Proteins captured by the lncRNA CDIPTOSP from human SKOV3 ovarian cancer cell lysate

CDIPTOSP is a long noncoding RNA studied in ovarian cancer. To find the proteins it binds, the RNA was transcribed in vitro with a biotin label, attached to streptavidin magnetic beads and incubated with lysate of SKOV3 human ovarian cancer cells. Proteins retained on the beads were compared with those captured in a control RNA pull-down.

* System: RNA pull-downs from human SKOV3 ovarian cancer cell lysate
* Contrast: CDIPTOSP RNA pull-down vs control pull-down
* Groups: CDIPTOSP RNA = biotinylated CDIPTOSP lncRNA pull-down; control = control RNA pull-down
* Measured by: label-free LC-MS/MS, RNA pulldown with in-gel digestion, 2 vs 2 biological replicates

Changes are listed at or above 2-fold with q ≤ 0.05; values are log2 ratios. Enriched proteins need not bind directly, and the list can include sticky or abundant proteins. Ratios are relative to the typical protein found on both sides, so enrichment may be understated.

Of 263 proteins compared, 15 were enriched.

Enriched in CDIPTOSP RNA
* PTBP1 (Polypyrimidine tract-binding protein 1) [P26599]; +2.9, 2/2 agree
* DHX9 (ATP-dependent RNA helicase A) [Q08211]; +2.1, 2/2 agree
* ILF3 (Interleukin enhancer-binding factor 3) [Q12906]; +1.9, 2/2 agree
* U2AF1 (Splicing factor U2AF 35 kDa subunit) [Q01081]; +1.9, 2/2 agree
* SRSF11 (Serine/arginine-rich splicing factor 11) [Q05519]; +1.8, 2/2 agree
* NES (Nestin) [P48681]; +1.8, 2/2 agree
* ILF2 (Interleukin enhancer-binding factor 2) [Q12905]; +1.8, 2/2 agree
* RABL6 (Rab-like protein 6) [Q3YEC7]; +1.6, 2/2 agree
* PUF60 (Poly(U)-binding-splicing factor PUF60) [Q9UHX1]; +1.5, 2/2 agree
* MATR3 (Matrin-3) [P43243]; +1.4, 2/2 agree
* HNRNPH3 (Heterogeneous nuclear ribonucleoprotein H3) [P31942]; +1.4, 2/2 agree
* CSNK2A3/CSNK2A1 (Casein kinase II subunit alpha 3) [Q8NEV1]; +1.2, 2/2 agree
* RPS7 (Small ribosomal subunit protein eS7) [P62081]; +1.2, 2/2 agree
* PCBP2 (Poly(rC)-binding protein 2) [Q15366]; +1.1, 2/2 agree
* KPNA2 (Importin subunit alpha-1) [P52292]; +1.0, 2/2 agree

Most strongly enriched are RNA-binding proteins, including splicing factors (PTBP1, U2AF1, SRSF11, PUF60, HNRNPH3) and the double-stranded RNA-binding helicase DHX9 with the ILF2–ILF3 (NF45–NF90) pair. Because the RNA meets the proteins in a lysate rather than in intact cells, enrichment shows binding in vitro and not necessarily a complex that forms inside the cell.